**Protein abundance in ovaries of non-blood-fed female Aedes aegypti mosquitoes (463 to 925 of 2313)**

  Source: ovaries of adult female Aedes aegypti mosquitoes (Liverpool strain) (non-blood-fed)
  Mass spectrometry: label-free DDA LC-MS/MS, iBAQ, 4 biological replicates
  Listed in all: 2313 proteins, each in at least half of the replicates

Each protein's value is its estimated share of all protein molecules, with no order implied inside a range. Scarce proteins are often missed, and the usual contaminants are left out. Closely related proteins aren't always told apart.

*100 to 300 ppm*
  XP_001647679.1 (protein-L-isoaspartate(D-aspartate) O-methyltransferase)
  XP_001647946.2 (proteasome assembly chaperone 2)
  XP_001648155.1 (U6 snRNA-associated Sm-like protein LSm5 isoform X1)
  XP_001648168.1 (E3 ubiquitin-protein ligase TRIM37)
  XP_001648171.2 (immunoglobulin-binding protein 1)
  XP_001648219.1 (probable enoyl-CoA hydratase, mitochondrial)
  XP_001648269.1 (replication protein A 32 kDa subunit)
  XP_001648346.1 (COP9 signalosome complex subunit 6)
  XP_001648460.21 (1,5-anhydro-D-fructose reductase)
  XP_001648476.1 (26S proteasome non-ATPase regulatory subunit 12)
  XP_001648653.1 (26S proteasome non-ATPase regulatory subunit 4)
  XP_001648745.1 (CDGSH iron-sulfur domain-containing protein 2 homolog)
  XP_001648771.2 (uncharacterized protein LOC5564426)
  XP_001648904.1 (terminal uridylyltransferase Tailor)
  XP_001648925.2 (valine--tRNA ligase)
  XP_001649212.2 (ATP-dependent RNA helicase bel)
  XP_001649399.1 (26S proteasome regulatory subunit 10B)
  XP_001649479.2 (COP9 signalosome complex subunit 5)
  XP_001649530.1 (actin-87E)
  XP_001649597.1 (RING-box protein 1A isoform X2)
  XP_001649604.1 (ruvB-like helicase 1)
  XP_001649644.1 (26S proteasome non-ATPase regulatory subunit 14)
  XP_001649686.1 (DNA-directed RNA polymerases I, II, and III subunit RPABC5)
  XP_001649726.1 (methionine aminopeptidase 2)
  XP_001649776.1 (tRNA (uracil-5-)-methyltransferase homolog A)
  XP_001649793.1 (DNA-directed RNA polymerases I, II, and III subunit RPABC3)
  XP_001649836.2 (uncharacterized protein LOC5565507)
  XP_001649896.2 (NADH dehydrogenase [ubiquinone] 1 alpha subcomplex subunit 5)
  XP_001649990.2 (26S proteasome non-ATPase regulatory subunit 13)
  XP_001650246.1
  XP_001650265.1 (glycogen phosphorylase)
  XP_001650293.2 (RNA-binding protein squid)
  XP_001650360.2 (palmitoyl-protein thioesterase 1)
  XP_001650497.2 (golgin subfamily A member 6-like protein 22)
  XP_001650675.1 (isocitrate dehydrogenase)
  XP_001650852.2 (annexin B10)
  XP_001650919.1 (pre-mRNA-processing factor 19)
  XP_001650988.2 (nuclear pore glycoprotein p62)
  XP_001651087.1 (nucleosome assembly protein 1-like 4)
  XP_001651200.1 (THO complex subunit 4-A)
  XP_001651217.2 (sorting nexin-2)
  XP_001651292.1 (UPF0587 protein GA18326)
  XP_001651451.1 (charged multivesicular body protein 5)
  XP_001651544.1 (heat shock protein 67B2)
  XP_001651557.2 (activator of 90 kDa heat shock protein ATPase homolog 1)
  XP_001651798.1 (39S ribosomal protein L12, mitochondrial)
  XP_001651824.1 (proteasome subunit beta type-3)
  XP_001651894.1 (26S proteasome non-ATPase regulatory subunit 2)
  XP_001651924.1 (BAG family molecular chaperone regulator 2 isoform X1)
  XP_001652015.1 (ATP synthase subunit g, mitochondrial)
  XP_001652096.1 (asparagine--tRNA ligase, cytoplasmic)
  XP_001652151.1 (DNA-directed RNA polymerase II 16 kDa polypeptide)
  XP_001652180.1 (probable serine/threonine-protein kinase DDB_G0282963)
  XP_001652269.1 (eukaryotic translation initiation factor 3 subunit G)
  XP_001652303.1 (mRNA turnover protein 4 homolog)
  XP_001652343.2 (dihydrolipoyl dehydrogenase, mitochondrial)
  XP_001652354.1 (T-complex protein 1 subunit zeta)
  XP_001652571.1 (gamma-aminobutyric acid receptor-associated protein)
  XP_001652716.2 (dihydrofolate reductase)
  XP_001652732.2 (ferritin subunit isoform X2)
  XP_001652750.1 (UDP-glucose 4-epimerase)
  XP_001652824.1 (T-complex protein 1 subunit delta)
  XP_001652847.2 (eukaryotic translation initiation factor 3 subunit B)
  XP_001652874.1 (zinc finger protein 706)
  XP_001652939.1 (COP9 signalosome complex subunit 8)
  XP_001652964.1 (cytochrome b-c1 complex subunit 7)
  XP_001652982.2 (uncharacterized protein LOC5569767)
  XP_001653009.1 (histone PARylation factor 1-like)
  XP_001653056.1 (SAFB-like transcription modulator)
  XP_001653082.1 (protein aubergine)
  XP_001653177.1 (spermine synthase isoform X2)
  XP_001653370.1 (transcription elongation factor S-II isoform X2)
  XP_001653395.1 (anamorsin homolog)
  XP_001653427.2 (exportin-2)
  XP_001653466.1 (ATP synthase subunit gamma, mitochondrial)
  XP_001653480.2 (uncharacterized protein C05D11.1)
  XP_001653737.2 (probable aminopeptidase NPEPL1)
  XP_001653770.1 (serine/threonine-protein phosphatase alpha-2 isoform isoform X1)
  XP_001653925.1 (U6 snRNA-associated Sm-like protein LSm3)
  XP_001653952.2 (DNA polymerase epsilon subunit 3)
  XP_001654142.1 (COP9 signalosome complex subunit 4)
  XP_001654151.1 (eukaryotic translation initiation factor 4E-binding protein 1)
  XP_001654296.1 (importin-5)
  XP_001654445.1 (caprin homolog)
  XP_001654452.1 (ruvB-like helicase 2)
  XP_001654528.1 (translin-associated protein X)
  XP_001654647.1 (heat shock factor-binding protein 1)
  XP_001654994.2 (bis(5-nucleosyl)-tetraphosphatase [asymmetrical])
  XP_001655005.1 (ATP synthase subunit O, mitochondrial)
  XP_001655145.1 (proteasome subunit beta type-2)
  XP_001655159.1 (aspartate aminotransferase, mitochondrial)
  XP_001655165.1 (coiled-coil domain-containing protein 43)
  XP_001655180.1 (uncharacterized protein LOC5574528)
  XP_001655231.2 (DNA damage-binding protein 1)
  XP_001655339.1 (FACT complex subunit Ssrp1)
  XP_001655376.1 (V-type proton ATPase subunit F)
  XP_001655409.1 (protein mago nashi)
  XP_001655453.1 (26S proteasome regulatory subunit 6A-B)
  XP_001655468.1 (mitochondrial import inner membrane translocase subunit Tim9)
  XP_001655512.2 (multifunctional methyltransferase subunit TRM112-like protein)
  XP_001655800.2 (fumarylacetoacetase)
  XP_001655820.1 (protein krasavietz)
  XP_001655853.1 (26S proteasome regulatory subunit 4)
  XP_001655863.1 (casein kinase II subunit alpha)
  XP_001655999.2 (cathepsin L)
  XP_001656001.1 (uncharacterized protein LOC5576223)
  XP_001656026.2 (tubulin beta-3 chain)
  XP_001656071.2 (isoleucine--tRNA ligase, cytoplasmic)
  XP_001656452.2 (probable isocitrate dehydrogenase)
  XP_001656483.2 (low molecular weight phosphotyrosine protein phosphatase 1)
  XP_001656531.1 (probable prefoldin subunit 5)
  XP_001656607.2 (deoxyribose-phosphate aldolase)
  XP_001656728.1 (DNA-directed RNA polymerase II subunit RPB7)
  XP_001656757.2 (60 kDa SS-A/Ro ribonucleoprotein homolog)
  XP_001656981.1 (T-complex protein 1 subunit eta)
  XP_001657043.1 (multifunctional protein ADE2)
  XP_001657110.2 (titin homolog isoform X2)
  XP_001657235.1 (protein transport protein Sec61 subunit beta)
  XP_001657237.1 (RNA-binding protein lark)
  XP_001657239.1 (glutaredoxin-C4 isoform X2)
  XP_001657324.1 (NIF3-like protein 1)
  XP_001657525.1 (tubulin-specific chaperone A isoform X2)
  XP_001657556.2 (lysosomal aspartic protease)
  XP_001657613.1 (ubiquitin-fold modifier 1)
  XP_001657882.2 (tyrosine--tRNA ligase, cytoplasmic)
  XP_001657956.2 (uroporphyrinogen decarboxylase isoform X2)
  XP_001658058.1 (lipid storage droplets surface-binding protein 2)
  XP_001658071.1 (PITH domain-containing protein GA19395)
  XP_001658105.1 (eukaryotic translation initiation factor 3 subunit A)
  XP_001658165.2 (UBX domain-containing protein 1)
  XP_001658304.1 (probable NADH dehydrogenase [ubiquinone] iron-sulfur protein 6, mitochondrial)
  XP_001658309.1 (threonine--tRNA ligase, cytoplasmic isoform X1)
  XP_001658314.1 (WD repeat and FYVE domain-containing protein 2)
  XP_001658321.2 (uncharacterized protein LOC5569090)
  XP_001658325.1 (UPF0160 protein)
  XP_001658336.1 (protein phosphatase inhibitor 2 isoform X2)
  XP_001658541.1 (RWD domain-containing protein 1)
  XP_001658571.2 (28S ribosomal protein S29, mitochondrial)
  XP_001658629.1 (cytochrome c oxidase subunit 7A, mitochondrial)
  XP_001658696.2 (ran GTPase-activating protein)
  XP_001658755.1 (glutathione S-transferase 1)
  XP_001658844.1 (bleomycin hydrolase isoform X2)
  XP_001658896.1 (eukaryotic translation initiation factor 3 subunit C)
  XP_001658903.1 (ubiquitin-conjugating enzyme E2 L3)
  XP_001658910.1 (cytochrome b-c1 complex subunit 9)
  XP_001658948.1 (mitochondrial import inner membrane translocase subunit Tim13)
  XP_001658961.1 (UMP-CMP kinase)
  XP_001659009.1 (uncharacterized protein LOC5570230)
  XP_001659249.1 (ubiquitin-like protein 5)
  XP_001659260.2 (protein PBDC1)
  XP_001659319.2 (probable protein phosphatase CG10417)
  XP_001659481.2 (laminin subunit alpha)
  XP_001659482.1 (proteasome subunit beta type-1)
  XP_001659750.2 (proteasome activator complex subunit 3)
  XP_001659779.1 (prolyl endopeptidase)
  XP_001659807.1 (uncharacterized protein LOC5571609)
  XP_001659922.2 (T-complex protein 1 subunit alpha)
  XP_001659940.1 (nuclear migration protein nudC)
  XP_001660129.1 (glyoxalase domain-containing protein 4)
  XP_001660337.2 (xaa-Pro aminopeptidase ApepP isoform X2)
  XP_001660392.2 (hsp70-binding protein 1 isoform X2)
  XP_001660577.1 (phosphoglucomutase)
  XP_001660745.2 (chitinase-like protein Idgf4)
  XP_001660794.2 (uncharacterized protein LOC5573177)
  XP_001660886.2 (ribulose-phosphate 3-epimerase)
  XP_001660887.1 (LDLR chaperone boca)
  XP_001660893.2 (aminoacyl tRNA synthase complex-interacting multifunctional protein 1)
  XP_001660947.1 (acyl carrier protein, mitochondrial isoform X2)
  XP_001660978.1 (trifunctional purine biosynthetic protein adenosine-3)
  XP_001661171.1 (COP9 signalosome complex subunit 3)
  XP_001661250.1 (peroxiredoxin-6)
  XP_001661310.1 (paxillin)
  XP_001661342.2 (26S proteasome non-ATPase regulatory subunit 5)
  XP_001661364.1 (mannose-6-phosphate isomerase)
  XP_001661410.2 (complement component 1 Q subcomponent-binding protein, mitochondrial)
  XP_001661554.1 (programmed cell death 6-interacting protein)
  XP_001661734.1 (eukaryotic translation initiation factor 2 subunit 2 isoform X2)
  XP_001661831.1 (AP-1 complex subunit beta-1 isoform X4)
  XP_001662155.1 (DEAD-box helicase Dbp80)
  XP_001662159.1 (uncharacterized protein LOC5575710 isoform X2)
  XP_001662161.1 (DET1- and DDB1-associated protein 1)
  XP_001662258.1 (nucleolin)
  XP_001662261.1 (probable 26S proteasome non-ATPase regulatory subunit 3)
  XP_001662374.1 (eukaryotic translation initiation factor 3 subunit J)
  XP_001662377.1 (peflin)
  XP_001662385.1 (prohibitin-2 isoform X4)
  XP_001662412.1 (nedd8-activating enzyme E1 catalytic subunit)
  XP_001662443.1 (splicing factor U2AF 50 kDa subunit)
  XP_001662448.1 (uncharacterized protein LOC5576103)
  XP_001662672.2 (26S proteasome non-ATPase regulatory subunit 1)
  XP_001662844.1 (adenylate kinase)
  XP_001662904.1 (NADH dehydrogenase [ubiquinone] 1 alpha subcomplex subunit 2)
  XP_001662951.1 (endoplasmin)
  XP_001662952.2 (bifunctional purine biosynthesis protein PURH)
  XP_001662954.2 (replication protein A 70 kDa DNA-binding subunit)
  XP_001663005.2 (periodic tryptophan protein 1 homolog)
  XP_001663037.1 (probable aconitate hydratase, mitochondrial)
  XP_001663070.2 (pseudouridylate synthase 7 homolog)
  XP_001663180.1 (glucose-6-phosphate isomerase)
  XP_001663319.1 (Na(+)/H(+) exchange regulatory cofactor NHE-RF1)
  XP_001663403.2 (proteasome subunit beta type-5)
  XP_001663409.1 (protein aubergine isoform X2)
  XP_001663434.1 (importin subunit beta isoform X2)
  XP_001663442.1 (peptidyl-prolyl cis-trans isomerase 5)
  XP_001663461.1 (calcyclin-binding protein)
  XP_001663714.2 (tryptophan--tRNA ligase, cytoplasmic)
  XP_001663929.2 (NADH dehydrogenase [ubiquinone] iron-sulfur protein 4, mitochondrial)
  XP_001663974.1 (glia maturation factor gamma)
  XP_001664139.2 (uncharacterized protein LOC5578961)
  XP_001664204.1 (tRNA (cytosine(34)-C(5))-methyltransferase)
  XP_011493091.2 (ABC transporter F family member 4)
  XP_011493158.1 (hexokinase type 2 isoform X2)
  XP_011493439.1 (spidroin-2 isoform X1)
  XP_011493455.1 (probable splicing factor, arginine/serine-rich 6)
  XP_011493478.16-pyruvoyltetrahydrobiopte (6-pyruvoyl tetrahydrobiopterin synthase)
  XP_011493513.2 (geminin isoform X3)
  XP_011493668.1 (26S proteasome non-ATPase regulatory subunit 11)
  XP_011493702.1 (charged multivesicular body protein 1b-2)
  XP_021692927.1 (eukaryotic translation initiation factor 4B isoform X2)
  XP_021693061.1 (elongin-B)
  XP_021693289.1 (heterogeneous nuclear ribonucleoprotein R isoform X15)
  XP_021693345.1 (soma ferritin)
  XP_021693375.1 (protein BCCIP homolog)
  XP_021693459.1 (probable ATP-dependent RNA helicase DDX43)
  XP_021693606.1 (endochitinase A)
  XP_021693640.1 (serine-arginine protein 55 isoform X2)
  XP_021693735.1 (guanosine-3,5-bis(diphosphate) 3-pyrophosphohydrolase MESH1 isoform X3)
  XP_021693915.1 (electron transfer flavoprotein subunit beta)
  XP_021693969.1 (modifier of mdg4 isoform X7)
  XP_021694010.1 (sorting nexin-12)
  XP_021694101.1 (uncharacterized protein CG45076 isoform X6)
  XP_021694129.1 (myosin regulatory light chain sqh isoform X2)
  XP_021694181.1 (adenylosuccinate lyase)
  XP_021694722.1 (prostaglandin reductase 1)
  XP_021694832.1 (uncharacterized protein LOC5577042 isoform X2)
  XP_021694880.1 (phosphatidylinositol transfer protein CSR1)
  XP_021694960.1 (probable alpha-aspartyl dipeptidase)
  XP_021695034.1 (signal transducer and transcription activator isoform X5)
  XP_021695253.1 (DNA polymerase alpha subunit B)
  XP_021695353.1 (laminin subunit gamma-1)
  XP_021695452.1 (ubiquitin-related modifier 1 homolog isoform X1)
  XP_021696251.1 (protein starmaker isoform X2)
  XP_021696660.1 (uncharacterized peptidase C1-like protein F26E4.3)
  XP_021696841.1 (cytochrome b-c1 complex subunit 2, mitochondrial)
  XP_021697067.1 (MIP18 family protein CG7949)
  XP_021697086.1 (N-alpha-acetyltransferase daf-31)
  XP_021697123.1 (cuticle protein 16.5-like)
  XP_021697501.1 (PTB domain-containing adapter protein ced-6 isoform X1)
  XP_021697512.1 (NADH dehydrogenase [ubiquinone] 1 alpha subcomplex subunit 8)
  XP_021697537.1 (nucleoside-triphosphatase THEP1 isoform X2)
  XP_021697661.1 (lysine--tRNA ligase isoform X2)
  XP_021697686.1 (cAMP-dependent protein kinase type II regulatory subunit isoform X2)
  XP_021697714.1 (uncharacterized protein LOC5563800)
  XP_021697944.1 (cytochrome c oxidase subunit 6B1)
  XP_021698213.1 (synaptic vesicle membrane protein VAT-1 homolog-like)
  XP_021698410.1 (protein CutA homolog isoform X2)
  XP_021698459.1 (zinc finger protein on ecdysone puffs isoform X2)
  XP_021698478.1 (BTB/POZ domain-containing protein KCTD12)
  XP_021698815.1 (protein lingerer isoform X11)
  XP_021699402.1 (COP9 signalosome complex subunit 1b)
  XP_021699476.1 (Y-box factor homolog)
  XP_021699489.1 (coronin-6 isoform X2)
  XP_021700107.1 (heterogeneous nuclear ribonucleoprotein U)
  XP_021700191.1 (kinesin-like protein Klp10A isoform X5)
  XP_021700501.1 (microtubule-associated protein futsch isoform X1)
  XP_021700932.1 (nuclear pore complex protein Nup50)
  XP_021701092.1 (ATP-citrate synthase isoform X3)
  XP_021701309.1 (fibrous sheath CABYR-binding protein isoform X2)
  XP_021701320.1 (protein phosphatase 1 regulatory subunit 7 isoform X2)
  XP_021701454.1 (leukotriene A-4 hydrolase isoform X3)
  XP_021701458.1 (selenoprotein H)
  XP_021701510.1 (cytochrome c oxidase subunit 4 isoform 1, mitochondrial)
  XP_021701535.1 (transcription factor A, mitochondrial)
  XP_021701588.1 (putative oxidoreductase GLYR1 homolog isoform X2)
  XP_021701704.1 (stathmin-1-A isoform X2)
  XP_021701717.1 (U6 snRNA-associated Sm-like protein LSm7)
  XP_021701852.1 (protein held out wings)
  XP_021701979.1 (glutathione S-transferase 1-like)
  XP_021702826.1 (protein phosphatase 1B isoform X2)
  XP_021702897.1 (uncharacterized protein LOC5580037)
  XP_021703326.1 (glucosamine-6-phosphate isomerase)
  XP_021703810.1 (CUGBP Elav-like family member 2 isoform X2)
  XP_021704224.1 (uncharacterized protein ZK1073.1 isoform X5)
  XP_021704607.1 (proteasomal ubiquitin receptor ADRM1 homolog isoform X3)
  XP_021704647.1 (dnaJ homolog subfamily A member 1 isoform X2)
  XP_021705133.1 (basement membrane-specific heparan sulfate proteoglycan core protein isoform X4)
  XP_021705205.1 (leucine-rich repeat-containing protein 47)
  XP_021705622.1 (microtubule-associated protein Jupiter isoform X4)
  XP_021706151.1 (bifunctional methylenetetrahydrofolate dehydrogenase/cyclohydrolase, mitochondrial isoform X2)
  XP_021706173.1 (protein farnesyltransferase/geranylgeranyltransferase type-1 subunit alpha)
  XP_021706303.1 (glutathione S-transferase 1)
  XP_021706593.1 (rRNA-processing protein FYV7-like)
  XP_021706623.1 (insulin-like growth factor 2 mRNA-binding protein 1 isoform X4)
  XP_021706802.1 (fumarylacetoacetate hydrolase domain-containing protein 2A isoform X2)
  XP_021707131.1 (cytochrome b5-like isoform X2)
  XP_021707150.1 (apolipophorins)
  XP_021707306.1 (protein aubergine)
  XP_021707375.1 (tropomyosin-1, isoforms 9A/A/B isoform X24)
  XP_021707381.1 (tropomyosin-2 isoform X28)
  XP_021707413.1 (cytochrome c oxidase assembly factor 6 homolog)
  XP_021707869.1 (methylthioribose-1-phosphate isomerase)
  XP_021708174.1 (xaa-Pro dipeptidase)
  XP_021708388.1 (laminin subunit beta-1)
  XP_021708504.1 (spectrin beta chain)
  XP_021708965.1 (protein DDI1 homolog 2 isoform X1)
  XP_021709147.1 (probable pseudouridine-5-phosphatase isoform X1)
  XP_021709300.1 (ubiquitin-conjugating enzyme E2 G1 isoform X2)
  XP_021709475.1 (eukaryotic translation initiation factor 4 gamma 3-like isoform X4)
  XP_021709504.1 (guanine nucleotide-binding protein subunit gamma-1)
  XP_021710243.1 (ras-related protein Rab6 isoform X2)
  XP_021710553.1 (N-alpha-acetyltransferase 15, NatA auxiliary subunit)
  XP_021710716.1 (mitochondrial intermembrane space import and assembly protein 40)
  XP_021711350.1 (glutathione S-transferase isoform X3)
  XP_021711598.1 (regucalcin isoform X3)
  XP_021711619.1 (casein kinase II subunit beta isoform X2)
  XP_021711831.1 (spermidine synthase-like)
  XP_021712041.1 (ATP synthase subunit b, mitochondrial-like)
  XP_021712090.1 (sorbitol dehydrogenase-like)
  XP_021712110.1 (U6 snRNA-associated Sm-like protein LSm8)
  XP_021712433.1 (WW domain-binding protein 2-like)
  XP_021712506.1 (U1 small nuclear ribonucleoprotein A)
  XP_021712600.1 (peptidyl-prolyl cis-trans isomerase NIMA-interacting 4-like)
  XP_021712657.1 (thioredoxin, mitochondrial-like)
  XP_021712918.1 (regulator of chromosome condensation-like)
  XP_021712922.1 (SUMO-conjugating enzyme UBC9-B)
  XP_021713011.1 (uncharacterized protein LOC5570621 isoform X3)
  XP_021713031.1 (eukaryotic translation initiation factor 3 subunit D)
  XP_021713215.1 (filamin-A isoform X7)
  XP_021713234.1 (protein D3)
  XP_021713405.1 (plastin-1 isoform X1)

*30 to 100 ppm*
  XP_001647719.2 (transferrin)
  XP_001647895.2 (uncharacterized protein LOC5563641)
  XP_001648362.2 (MICOS complex subunit Mic19)
  XP_001648600.1 (membrane-associated progesterone receptor component 1)
  XP_001649116.1 (prefoldin subunit 3)
  XP_001649140.1 (importin-9 isoform X2)
  XP_001649418.2 (methionine--tRNA ligase, cytoplasmic)
  XP_001649522.2 (phenylalanine--tRNA ligase beta subunit)
  XP_001649677.1 (flavin reductase (NADPH))
  XP_001649790.1 (COP9 signalosome complex subunit 7b isoform X2)
  XP_001650487.2 (UPF0553 protein C9orf64)
  XP_001650495.1 (39S ribosomal protein L42, mitochondrial)
  XP_001650532.2 (uncharacterized protein LOC5566172)
  XP_001650850.1 (annexin B10)
  XP_001650875.1 (delta-1-pyrroline-5-carboxylate dehydrogenase, mitochondrial)
  XP_001651349.2 (probable N-acetyltransferase san)
  XP_001651398.1 (COP9 signalosome complex subunit 2)
  XP_001651548.1 (vinculin)
  XP_001651787.2 (interleukin enhancer-binding factor 2 homolog)
  XP_001652321.1 (uncharacterized protein LOC5568498)
  XP_001652332.2 (UPF0528 protein CG10038 isoform X3)
  XP_001652385.1 (glutaredoxin-related protein 5, mitochondrial)
  XP_001652386.1 (probable methylmalonate-semialdehyde dehydrogenase [acylating], mitochondrial)
  XP_001652673.1 (cAMP-dependent protein kinase catalytic subunit)
  XP_001652722.1 (serine-threonine kinase receptor-associated protein)
  XP_001652811.1 (transportin-1)
  XP_001652831.1 (protein aubergine)
  XP_001652945.1 (protein argonaute-3)
  XP_001652959.1 (nucleolar transcription factor 1-B isoform X1)
  XP_001653051.1 (mannose-1-phosphate guanyltransferase beta)
  XP_001653135.2 (eukaryotic translation initiation factor 2A)
  XP_001653153.1 (coiled-coil domain-containing protein 6)
  XP_001653467.1 (gametocyte-specific factor 1 homolog)
  XP_001654135.1 (protein-lysine N-methyltransferase CG9154)
  XP_001654585.1 (histidine--tRNA ligase, cytoplasmic isoform X2)
  XP_001654808.1 (tubulin-folding cofactor B)
  XP_001654814.1 (soma ferritin)
  XP_001655445.1 (MICOS complex subunit Mic10)
  XP_001656086.1 (saccharopine dehydrogenase-like oxidoreductase)
  XP_001656390.1 (ras-like GTP-binding protein Rho1 isoform X2)
  XP_001657203.2 (sorting nexin-32 isoform X2)
  XP_001657463.1 (ubiquitin-like-conjugating enzyme ATG3)
  XP_001657692.1 (single-stranded DNA-binding protein, mitochondrial)
  XP_001657931.2 (phospholipase A-2-activating protein)
  XP_001658604.1 (nedd8-activating enzyme E1 regulatory subunit)
  XP_001658908.2 (probable arginine--tRNA ligase, cytoplasmic)
  XP_001658963.1 (tRNA (adenine(58)-N(1))-methyltransferase catalytic subunit TRMT61A)
  XP_001658970.1 (cytosolic Fe-S cluster assembly factor NUBP2 homolog)
  XP_001659192.2 (myosin heavy chain, non-muscle)
  XP_001659470.1 (DNA-directed RNA polymerase II subunit RPB3)
  XP_001659681.1 (uncharacterized protein LOC5571429)
  XP_001660081.1 (coactosin-like protein)
  XP_001660206.1 (acyl-protein thioesterase 2)
  XP_001660426.1 (V-type proton ATPase subunit D 1)
  XP_001660557.1 (GTP-binding protein SAR1)
  XP_001660583.2 (glutamate-rich WD repeat-containing protein 1)
  XP_001660605.1 (ATP-binding cassette sub-family E member 1)
  XP_001660837.1 (mitochondrial import inner membrane translocase subunit Tim10)
  XP_001661237.1 (delta-aminolevulinic acid dehydratase)
  XP_001661328.2 (mitotic-spindle organizing protein 1)
  XP_001661371.1 (eukaryotic translation initiation factor 3 subunit E)
  XP_001661808.2 (inactive peptidyl-prolyl cis-trans isomerase shutdown)
  XP_001662009.2 (FACT complex subunit spt16 isoform X2)
  XP_001662293.1 (ribosome biogenesis regulatory protein homolog)
  XP_001662409.1 (actin-related protein 3)
  XP_001662445.1 (26S proteasome non-ATPase regulatory subunit 8)
  XP_001662462.1 (diphthine methyl ester synthase)
  XP_001662680.2 (probable cytosolic iron-sulfur protein assembly protein Ciao1)
  XP_001662743.2 (RNA-binding protein 34)
  XP_001662788.1 (probable U2 small nuclear ribonucleoprotein A isoform X2)
  XP_001663186.1 (splicing factor, arginine/serine-rich 15)
  XP_001663377.1 (UPF0568 protein C14orf166)
  XP_001663499.2 (protein lethal(2)essential for life)
  XP_001663924.1 (electron transfer flavoprotein subunit alpha, mitochondrial)
  XP_001664044.1 (cleavage stimulation factor subunit 2 tau variant)
  XP_011493703.1 (coatomer subunit zeta-1 isoform X2)
  XP_021692943.1 (pyridoxal phosphate homeostasis protein)
  XP_021693039.1 (titin)
  XP_021693887.1 (la-related protein 1 isoform X2)
  XP_021694111.1 (neurochondrin homolog)
  XP_021694513.1 (disks large 1 tumor suppressor protein isoform X11)
  XP_021694877.1 (amidophosphoribosyltransferase)
  XP_021695159.1 (AMP deaminase 2 isoform X4)
  XP_021695850.1 (glycerol-3-phosphate dehydrogenase)
  XP_021696005.114-3-3proteinzetaisoformX2 (14-3-3 protein zeta isoform X2)
  XP_021696449.1 (vigilin)
  XP_021696670.1 (synaptobrevin isoform X4)
  XP_021696852.1 (ABC transporter F family member 4 isoform X1)
  XP_021696901.1 (chromobox protein homolog 1-like)
  XP_021697070.1 (probable aminoacyl tRNA synthase complex-interacting multifunctional protein 2 isoform X3)
  XP_021697295.1 (aspartate--tRNA ligase, cytoplasmic)
  XP_021697409.1 (NEDD8-conjugating enzyme Ubc12)
  XP_021697429.1 (guanine nucleotide-binding protein subunit beta-1)
  XP_021697769.1 (dosage compensation regulator)
  XP_021697824.1 (thioredoxin domain-containing protein 5 homolog)
  XP_021698114.1 (coatomer subunit epsilon)
  XP_021698748.1 (cyclin-related protein FAM58A)
  XP_021698908.1 (UPF0389 protein CG9231)
  XP_021700543.1 (RNA-binding protein with serine-rich domain 1-A-like)
  XP_021700629.1 (exportin-1)
  XP_021700632.1 (phosphoglucomutase-2)
  XP_021700757.1 (actin-related protein 2/3 complex subunit 5)
  XP_021701161.1 (CTP synthase)
  XP_021701460.1 (tRNA (adenine(58)-N(1))-methyltransferase non-catalytic subunit TRM6)
  XP_021701524.1 (nicotinate phosphoribosyltransferase isoform X3)
  XP_021703179.1 (tropomodulin-1 isoform X10)
  XP_021703611.1 (ubiquitin-conjugating enzyme E2 E1 isoform X2)
  XP_021703870.1 (maternal protein tudor)
  XP_021703913.1 (guanine nucleotide exchange factor MSS4 homolog)
  XP_021703966.1 (ubiquitin-like modifier-activating enzyme 5)
  XP_021704883.1 (caspase)
  XP_021705306.1 (ADP-ribosylation factor 2)
  XP_021705470.1 (calumenin)
  XP_021706324.1 (glutamate--cysteine ligase)
  XP_021706492.1 (caldesmon-like)
  XP_021706918.1 (synapse-associated protein of 47 kDa isoform X4)
  XP_021707232.1 (actin-related protein 2/3 complex subunit 4)
  XP_021707382.1 (tropomyosin-2 isoform X29)
  XP_021707516.1 (thymidylate synthase)
  XP_021707683.1 (cytochrome b-c1 complex subunit 8)
  XP_021708817.1 (protein 4.1 homolog isoform X2)
  XP_021708900.1 (nucleolysin TIAR)
  XP_021710373.1 (protein disulfide-isomerase A6 homolog)
  XP_021710814.1 (protein NASP homolog)
  XP_021710830.1 (transcriptional activator protein Pur-beta isoform X2)
  XP_021711481.1 (uncharacterized protein LOC5580264 isoform X2)
  XP_021712291.1 (protein arginine N-methyltransferase 5-like)
  XP_021712764.1 (CAR1 transcription factor-like)
  XP_021712765.1 (superoxide dismutase)
  XP_021712876.1 (bifunctional glutamate/proline--tRNA ligase)
  XP_021713040.1 (DNA polymerase alpha subunit B)
  XP_021713091.1 (serine/threonine-protein phosphatase 2A 56 kDa regulatory subunit epsilon isoform)
  XP_021713322.1 (protein phosphatase PP2A 55 kDa regulatory subunit isoform X2)